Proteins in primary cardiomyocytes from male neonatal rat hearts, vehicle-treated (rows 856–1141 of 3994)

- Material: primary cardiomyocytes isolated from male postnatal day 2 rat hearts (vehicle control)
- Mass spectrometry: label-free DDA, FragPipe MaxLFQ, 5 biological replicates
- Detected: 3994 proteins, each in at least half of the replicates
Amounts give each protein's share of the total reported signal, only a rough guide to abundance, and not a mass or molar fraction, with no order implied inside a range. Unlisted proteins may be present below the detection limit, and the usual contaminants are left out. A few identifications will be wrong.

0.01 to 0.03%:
- Aars1 – Alanine--tRNA ligase, cytoplasmic [P50475]
- Abhd11 – sn-1-specific diacylglycerol lipase ABHD11 [A6J0G1]
- Abracl – Costars family protein ABRACL [A6JP93]
- Acads – Short-chain specific acyl-CoA dehydrogenase, mitochondrial [Q6IMX3]
- Acat2 – RCG40752, isoform CRA_c [A6KP31]
- Acot13 – Acyl-coenzyme A thioesterase 13 [A6KLF5]
- Acot2 – RCG20653 [F7F6S1]
- Acta1 – Actin, alpha 1, skeletal muscle, isoform CRA_a [A6KIZ2]
- Adk – Adenosine kinase [A6KKR8]
- Afg3l2 – AFG3(ATPase family gene 3)-like 2 (Yeast) [A6IXU8]
- Agl – Glycogen debranching enzyme [A6HVA9]
- Aifm1 – Apoptosis-inducing factor 1, mitochondrial [A6JMQ5]
- Aldh4a1 – Multifunctional fusion protein [A6ITM7]
- Aldh7a1 – Alpha-aminoadipic semialdehyde dehydrogenase [A6IX60]
- Aldh9a1 – 4-trimethylaminobutyraldehyde dehydrogenase [A6IDL4]
- Ankrd1 – Ankyrin repeat domain-containing protein 1 [A6I150]
- Anpep – Aminopeptidase [A6JC72]
- Ap2b1 – AP complex subunit beta [A6HHH4]
- Apoo – MICOS complex subunit [A6IQ10]
- Apool – MICOS complex subunit [A6IV95]
- Arfip1 – ADP-ribosylation factor interacting protein 1, isoform CRA_b [A6J5X0]
- Arhgap1_predicted – Rho GTPase activating protein 1 (Predicted), isoform CRA_b [A6HND5]
- Arl6ip5 – PRA1 family protein [A6IBF8]
- Arl8b – ADP-ribosylation factor-like protein 8B [A6IBL4]
- Arpc1b – Actin-related protein 2/3 complex subunit [A6K1G1]
- Arpc4 – Actin-related protein 2/3 complex subunit 4 [F7FBT6]
- Arpc5l – Actin-related protein 2/3 complex subunit 5 [A6JEW0]
- Arpp19 – cAMP-regulated phosphoprotein 19 [A6I1B0]
- Ass1 – Argininosuccinate synthase [A6JU24]
- Atp1a3 – Sodium/potassium-transporting ATPase subunit alpha [A6J933]
- Atp1b3 – Sodium/potassium-transporting ATPase subunit beta [A6I275]
- Atp6v1a – V-type proton ATPase catalytic subunit A [A6IR15]
- Atp6v1b2 – Vacuolar proton pump subunit B [A6KU69]
- Atxn2l – Ataxin 2-like (Predicted), isoform CRA_d [A6I980]
- Bcl2l13_predicted – BCL2-like 13 (Apoptosis facilitator) (Predicted) [A6ILB3]
- Brp44l – Mitochondrial pyruvate carrier [A6KK29]
- Btf3 – Transcription factor BTF3 [A6I541]
- Cap2 – CAP, adenylate cyclase-associated protein, 2 (Yeast), isoform CRA_a [A6J714]
- Cast – Calpastatin [A6I4E4]
- Cavin2 – Serum deprivation response protein [A6INX7]
- Chmp5 – Charged multivesicular body protein 5 [A6IIT1]
- Cirbp – Cold-inducible RNA-binding protein [A6K8P8]
- Clpx – ATP-dependent clpX-like chaperone, mitochondrial [A6J5E7]
- Cmc1 – COX assembly mitochondrial protein [A6I3T7]
- Col18a1 – Procollagen, type XVIII, alpha 1, isoform CRA_a [A6JK98]
- Col4a2 – Procollagen, type IV, alpha 2 (Predicted) [A6IWQ1]
- Copb1 – Coatomer subunit beta [A6I897]
- Cops4 – COP9 signalosome complex subunit 4 [A6K5Z4]
- Coq7 – NADPH-dependent 3-demethoxyubiquinone 3-hydroxylase, mitochondrial [Q63619]
- Cpt1b – Carnitine O-palmitoyltransferase 1, muscle isoform [A6K7M6]
- Cpt2 – Carnitine O-palmitoyltransferase 2, mitochondrial [A6JYT6]
- Ctsl – Cathepsin L [I2FHN3]
- Ctsz – Cathepsin Z [A6KL33]
- Cxadr – Coxsackievirus and adenovirus receptor homolog [A6JL35]
- Dctn1 – Dynactin subunit 1 [A6IAL4]
- Dctn3 – RCG55152, isoform CRA_a [A6IIW6]
- Ddah2 – RCG38253, isoform CRA_e [A6KTR6]
- Ddx17 – RNA helicase [A6HSS3]
- Ddx3 – RNA helicase [A6JGT0]
- Dek – Protein DEK [A6J702]
- Denr – Density-regulated protein [B0BNB2]
- Diablo – Diablo IAP-binding mitochondrial protein [Q5RK17]
- Dnaja1 – DnaJ homolog subfamily A member 1 [A6IIS1]
- Dnaja2 – DnaJ homolog subfamily A member 2 [F7F428]
- Dnajb11 – DnaJ homolog subfamily B member 11 [A6JS52]
- Dnajb4 – DnaJ (Hsp40) homolog, subfamily B, member 4 [A0A9K3Y755]
- Dnajc8 – DnaJ homolog subfamily C member 8 [A6ISU1]
- Dnm1l – dynamin GTPase [A6JSQ7]
- Dsp – Desmoplakin, isoform CRA_b [A6J7B0]
- Dync1h1 – Cytoplasmic dynein 1 heavy chain 1 [A6KBM1]
- Dync1li1 – Dynein light intermediate chain [A6I3P4]
- Eea1 – Early endosome antigen 1 [A6IG51]
- Ehd1 – EH domain-containing protein 1 [A6HZF9]
- Ehd2 – EH-domain containing 2 [A6J888]
- Eif2s1 – Eukaryotic translation initiation factor 2 subunit 1 [A6HCF1]
- Eif2s3 – Eukaryotic translation initiation factor 2 subunit 3, X-linked [P81795]
- Eif3i – Eukaryotic translation initiation factor 3 subunit I [A6ISJ8]
- Eif3s8 – Eukaryotic translation initiation factor 3 subunit C [A6I986]
- Elavl1 – ELAV-like protein 1 [B5DF91]
- Emc7 – Endoplasmic reticulum membrane protein complex subunit 7 [A6HP51]
- Enpep – Aminopeptidase [A6HVN5]
- Enpp3 – Ectonucleotide pyrophosphatase/phosphodiesterase family member 3 [A6JUK4]
- Epdr1 – Mammalian ependymin-related protein 1 [A6KN47]
- Ero1a – ERO1-like protein alpha [A6KDZ5]
- Fau – Finkel-Biskis-Reilly murine sarcoma virus (FBR-MuSV) ubiquitously expressed [A0A9K3Y6P2]
- Fermt2 – Fermitin family homolog 2 (Drosophila) [Q5XI19]
- Fkbp10 – peptidylprolyl isomerase [F7EYM3]
- Flnb – Filamin, beta (Predicted) [A6K0C4]
- Flot2 – Flotillin [A6HH01]
- Ftl1 – Ferritin [A6JB33]
- Fubp3 – RCG45587 [A6JU26]
- Fxr1 – RNA-binding protein FXR1 [A6IHT2]
- Gaa – Lysosomal alpha-glucosidase [A6HL76]
- Gclm – Glutamate--cysteine ligase regulatory subunit [A6HVF9]
- Gdi1 – Rab GDP dissociation inhibitor [A6KRR0]
- Gja1 – Gap junction protein [A0A654ICE6]
- Gnb1 – Guanine nucleotide binding protein, beta 1, isoform CRA_a [A6IUQ6]
- Gnb2 – RCG21785, isoform CRA_a [A6J023]
- Gorasp2 – Golgi reassembly stacking protein 2 [A0A8I6A616]
- Gosr2 – Golgi SNAP receptor complex member 2, isoform CRA_c [A6HJS4]
- Gpx1 – Glutathione peroxidase [Q6PDW8]
- Grb2 – Growth factor receptor-bound protein 2 [A6HKQ2]
- Gspt1 – G1 to S phase transition 1 [M0RC00]
- Hars1 – Histidine--tRNA ligase, cytoplasmic [Q4QQV4]
- Hdlbp – Vigilin [A6JR00]
- Hexb – Beta-hexosaminidase [A6I523]
- Hip1 – Huntingtin-interacting protein 1 [A6J0C8]
- Hmgb3 – High mobility group protein B3 [B0BN99]
- Hnrnpc – Heterogeneous nuclear ribonucleoprotein C, isoform CRA_a [A6KEG3]
- Hook3 – Protein Hook homolog 3 [A6IVZ4]
- Hspa2 – Heat shock-related 70 kDa protein 2 [A6HCA7]
- Hspb3 – Heat shock protein beta-3 [A6I5R7]
- Htra1 – Serine protease HTRA1 [Q9QZK5]
- Hypk – Huntingtin-interacting protein K [A6HPP9]
- Idi1 – Isopentenyl-diphosphate Delta-isomerase 1 [A6KRN6]
- Ilk – Scaffold protein ILK [A6I7L9]
- Itga9 – RCG25760 [A6I3U4]
- Itgav_predicted – Integrin alpha V (Predicted) [A6HMP4]
- Jph2 – Junctophilin [A6JX22]
- Kars1 – Lysine--tRNA ligase [Q5XIM7]
- Klc2 – Kinesin light chain [B2GV74]
- Kns2 – Kinesin light chain [A6KBT0]
- Lap3 – Cytosol aminopeptidase [A6IJL5]
- Larp1_predicted – La ribonucleoprotein domain family, member 1 (Predicted) [A6HEQ2]
- Lin7c – Protein lin-7 homolog [A6HP07]
- LOC619561 – Medium-chain acyl-CoA ligase ACSF2, mitochondrial [A6HI56]
- Lrrfip1 – Similar to FLI-LRR associated protein-1, isoform CRA_a [A6JQN7]
- Lsm6 – U6 snRNA-associated Sm-like protein LSm6 [A6IYJ3]
- Lsm7 – U6 snRNA-associated Sm-like protein LSm7 [A6K8E6]
- Lsm8 – U6 snRNA-associated Sm-like protein LSm8 [A0A8I5ZNK7]
- Luc7l2 – RNA-binding protein Luc7-like [B2RYP6]
- Lypla1 – Acyl-protein thioesterase 1 [A6JFJ3]
- Lypla2 – palmitoyl-protein hydrolase [A6IT88]
- Lyrm4 – RCG44066 [A6J7D6]
- M6pr – Cation-dependent mannose-6-phosphate receptor [A6ILE1]
- Map1b – Microtubule-associated protein 1b, isoform CRA_a [A6I569]
- Map1lc3a – Microtubule-associated protein 1 light chain 3 alpha, isoform CRA_c [A6KI24]
- Map2k1 – Dual specificity mitogen-activated protein kinase kinase 1 [A6J5B8]
- Map4k4 – non-specific serine/threonine protein kinase [A6INM6]
- Map6 – RCG39515, isoform CRA_a [A6I6G5]
- Marcksl1 – MARCKS-related protein [A6J9R3]
- Metap2 – Methionine aminopeptidase 2 [A6IFZ5]
- MGC109519 – Similar to tropomyosin 1, embryonic fibroblast-rat, isoform CRA_a [A6IJ30]
- Mgp – Matrix Gla protein [A6IMJ2]
- Mix23 – Protein MIX23 [A6IRD9]
- Mpc2 – Mitochondrial pyruvate carrier [A6IDH0]
- Mrps26 – Small ribosomal subunit protein mS26 [A6HQ96]
- Mrps28 – RCG41402, isoform CRA_c [A6IH67]
- Mtdh – Metadherin, isoform CRA_a [A6HQZ2]
- Mtx2 – Metaxin-2 [F7FAZ7]
- Mug1l1 – RCG29619, isoform CRA_a [A6ILD3]
- Myadm – Myeloid-associated differentiation marker, isoform CRA_a [A0A0G2K8C4]
- Myl9 – Myl9 protein [F7F3J1]
- Nans – N-acetylneuraminate-9-phosphate synthase [F7ET93]
- Napa – N-ethylmaleimide sensitive fusion protein attachment protein alpha, isoform CRA_a [A6J895]
- Nasp – Nuclear autoantigenic sperm protein [A6JZ86]
- Ndufb6 – NADH dehydrogenase [ubiquinone] 1 beta subcomplex subunit 6 [A6IIR1]
- Ndufs7 – NADH dehydrogenase [ubiquinone] iron-sulfur protein 7, mitochondrial [A0A8I6B2Z5]
- Ndufv3 – NADH dehydrogenase (Ubiquinone) flavoprotein 3-like, isoform CRA_a [A6JJZ9]
- Nebl – RCG55853, isoform CRA_b [A0A8I5ZZ91]
- Nenf – Neudesin [A6JGZ4]
- Nfu1 – NFU1 iron-sulfur cluster scaffold homolog, mitochondrial [A6IAZ7]
- Nolc1 – Nucleolar and coiled-body phosphoprotein 1, isoform CRA_a [A6JHK9]
- Nono – Non-POU domain-containing octamer-binding protein [A6IQC0]
- Npepps – Aminopeptidase [A6HIJ7]
- Nudcd2 – NudC domain-containing protein 2 [A6HDK8]
- Oat – Ornithine aminotransferase [A6HWY7]
- Ola1 – Obg-like ATPase 1 [A6HM82]
- Opa1 – Dynamin-like GTPase OPA1, mitochondrial [A6JRV9]
- Pabpn1 – Polyadenylate-binding protein 2 [A6KGX0]
- Pacsin3 – RCG27172, isoform CRA_a [A6HNC1]
- Pak2 – non-specific serine/threonine protein kinase [A6IRU5]
- Pam – Peptidylglycine alpha-amidating monooxygenase, isoform CRA_a [A6JR60]
- Pam16 – Mitochondria-associated granulocyte macrophage CSF-signaling molecule [A6K4S2]
- Pcbp3 – RCG61051, isoform CRA_a [A6JKB2]
- Pcnp – PEST proteolytic signal-containing nuclear protein [A6IQQ1]
- Pdcd10 – Programmed cell death protein 10 [A6J5Q5]
- Pdcd6ip – Programmed cell death 6-interacting protein [A6I3M1]
- Pdk2 – Protein-serine/threonine kinase [A6HI79]
- Pfdn5 – Prefoldin subunit 5 [B5DFN4]
- Pfdn6 – Prefoldin subunit 6 [F7EQJ2]
- Phpt1 – 14 kDa phosphohistidine phosphatase [A6JT83]
- Pitpnb – Phosphatidylinositol transfer protein beta isoform [A6J279]
- Pmm2 – Phosphomannomutase [B5DF46]
- Ppa2 – inorganic diphosphatase [A6HVU8]
- Ppm1b – Protein phosphatase 1B [Q6P6W5]
- Ppp1ca – Serine/threonine-protein phosphatase [A6HYV5]
- Ppp1cb – Serine/threonine-protein phosphatase [A6HA24]
- Ppp2ca – Serine/threonine-protein phosphatase [A6HE97]
- Prkar2a – cAMP-dependent protein kinase type II-alpha regulatory subunit [P12368]
- Prrc1 – Protein PRRC1 [A6IX75]
- Psmb2 – Proteasome subunit beta [A6ISB2]
- Psmb3 – Proteasome subunit beta [A6HIM1]
- Psmb4 – Proteasome subunit beta [A6K2T2]
- Psmb5 – Proteasome subunit beta type-5 [P28075]
- Psmc2 – 26S proteasome regulatory subunit 7 [A6K5A1]
- Psmc5 – 26S proteasome regulatory subunit 8 [A6HK17]
- Psmd1 – 26S proteasome non-ATPase regulatory subunit 1 [A6JWF9]
- Psmd9 – 26S proteasome non-ATPase regulatory subunit 9 [A6J160]
- Pspc1 – Paraspeckle component 1 [A6KHA3]
- Ptbp1 – Polypyrimidine tract-binding protein 1 [Q00438]
- Ptgr2 – Prostaglandin reductase 2 [A6JDT8]
- Purb – Transcription factor Pur-beta [A6IKU6]
- Pygb – Alpha-1,4 glucan phosphorylase [A6KHG6]
- Rab1b – small monomeric GTPase [A6HZ30]
- Rab8a – small monomeric GTPase [F8V328]
- Rala – small monomeric GTPase [A6K9A2]
- Ralb – small monomeric GTPase [A6K7W8]
- Rbbp4 – RCG30896 [F7EQ75]
- Rbm38 – RNA-binding protein 38 [A6KKY8]
- Rbm8a – RNA-binding protein 8A [A6K380]
- rCG_20129 – NADH dehydrogenase [ubiquinone] iron-sulfur protein 2, mitochondrial [A6JFW1]
- rCG_23701 – RCG23701 [A6JVS1]
- rCG_23905 – RCG23905 [A6JWB3]
- rCG_25753 – Glutathione S-transferase [A6I1I1]
- rCG_25777 – N-acyl-aliphatic-L-amino acid amidohydrolase [A6I2R1]
- rCG_28469 – Endophilin-B1 [A6HW95]
- rCG_30111 – Tubulin alpha chain [A6IN08]
- rCG_30836 – RCG30836, isoform CRA_a [A6IS49]
- rCG_30980 – Dolichyl-diphosphooligosaccharide--protein glycosyltransferase 48 kDa subunit [A6ITH1]
- rCG_33575 – RCG33575 [A6HFI5]
- rCG_35269 – RCG35269 [A6HDP9]
- rCG_35306 – RCG35306, isoform CRA_c [A6HCM5]
- rCG_36369 – RCG36369, isoform CRA_b [A6IQ98]
- rCG_36786 – RCG36786, isoform CRA_b [A6JS92]
- rCG_55492 – COP9 signalosome complex subunit 8 [A6JQL8]
- Rcn3_predicted – Reticulocalbin-3 [A6JAW8]
- Rdx – Radixin [A0A8I5Y0V6]
- Rnps1 – RNA-binding protein with serine-rich domain 1 [A6HCR9]
- Rpl24 – Large ribosomal subunit protein eL24 [A6IQQ7]
- Rpl29 – 60S ribosomal protein L29 [A6I2R0]
- Rpl35a – Large ribosomal subunit protein eL33 [A6IRM5]
- Rpl9 – Large ribosomal subunit protein uL6 [A6JDE3]
- Rps24 – 40S ribosomal protein S24 [A6KMF4]
- Rras – Ras-related protein R-Ras [D3Z8L7]
- Rtcb – RNA-splicing ligase RtcB homolog [A6IFD0]
- Rtraf – RNA transcription, translation and transport factor protein [A6KKK9]
- Sars1 – Serine--tRNA ligase, cytoplasmic [A6HV02]
- Sdf2l1 – RCG36668 [A6JSN0]
- Sec31a – Protein transport protein Sec31A [A6K602]
- Sept7 – Septin [A6JYB7]
- Serpine1 – Plasminogen activator inhibitor 1 [A6J047]
- Sf1 – Splicing factor 1 [A6HZG9]
- Sf3a1 – Splicing factor 3A subunit 1 [A6IKF2]
- Sf3b2 – Splicing factor 3b, subunit 2 (Predicted), isoform CRA_a [A6HZ38]
- Sf3b4 – Splicing factor 3B subunit 4 [A6K353]
- Sgcg – Gamma-sarcoglycan [A6K6B2]
- Shroom3 – Similar to PDZ domain actin binding protein Shroom [A6KK58]
- Slc16a1 – Monocarboxylate transporter 1 [A6K3P1]
- Slc25a13 – Similar to citrin (Predicted) [A6IDU3]
- Slc25a20 – Mitochondrial carnitine/acylcarnitine carrier protein [F7F1T4]
- Slc3a2 – Amino acid transporter heavy chain SLC3A2 [A6HZS0]
- Snd1 – Staphylococcal nuclease domain-containing protein [A6IEB2]
- Snrnp70 – U1 small nuclear ribonucleoprotein 70 kDa [F7FIU1]
- Snrpa1 – RCG24640, isoform CRA_a [A6JBP1]
- Snx5_predicted – Sorting nexin 5 (Predicted), isoform CRA_b [A6K745]
- Snx6 – Sorting nexin [B5DEY8]
- Stoml2 – Stomatin-like protein 2, mitochondrial [A6IJ00]
- Stub1 – E3 ubiquitin-protein ligase CHIP [A6HD62]
- Sugt1 – Protein SGT1 homolog [A6HU03]
- Synj2bp – Synaptojanin-2-binding protein [A6JDM8]
- Tbcb – Tubulin-folding cofactor B [A0JMZ5]
- Thy1 – Thy-1 membrane glycoprotein [A6J3U9]
- Timm10 – Mitochondrial import inner membrane translocase subunit [A6HMR8]
- Timm44 – Mitochondrial import inner membrane translocase subunit TIM44 [A6KQ73]
- Tjp1 – Zona occludens protein 1 [A6JBM5]
- Tmed2 – RCG21206, isoform CRA_b [A6J0Y8]
- Tmed5 – Transmembrane emp24 protein transport domain containing 5 [A6KPG8]
- Tmed7 – Transmembrane emp24 domain-containing protein 7 [D3ZTX0]
- Tmx1 – Thioredoxin-related transmembrane protein 1 [Q52KJ9]
- Tmx3 – Protein disulfide-isomerase TMX3 [A6K5P3]
- Tor1aip1 – Torsin-1A-interacting protein 1 [A6ICZ9]
- Tpd52l2 – Tumor protein D52-like 2, isoform CRA_a [A6KM01]
- Tpp2 – Tripeptidyl-peptidase 2 [A6INR9]
- Tpr – Nucleoprotein TPR [A6ICR4]
- Trap1 – Heat shock protein 75 kDa, mitochondrial [A6K4T5]
- Trappc3 – Trafficking protein particle complex subunit [A6ISA1]
- Trim54 – Tripartite motif-containing protein 54 [A6HA76]
- Trim55 – RING-type E3 ubiquitin transferase [A6IHB9]
- Txndc17 – Thioredoxin domain-containing protein 17 [B0K010]
- Ubap2 – Ubiquitin-associated protein 2 (Predicted) [A6IIU0]
- Ubqln1 – Ubiquilin 1, isoform CRA_a [A6KAL0]
- Ubxn1 – UBX domain-containing protein 1 [A6HZW2]
- Usp14 – Ubiquitin carboxyl-terminal hydrolase [Q5U2N2]
- Vars1 – Valine--tRNA ligase [A6KTQ1]
- Wbp2 – WW domain binding protein 2, isoform CRA_b [A6HKT9]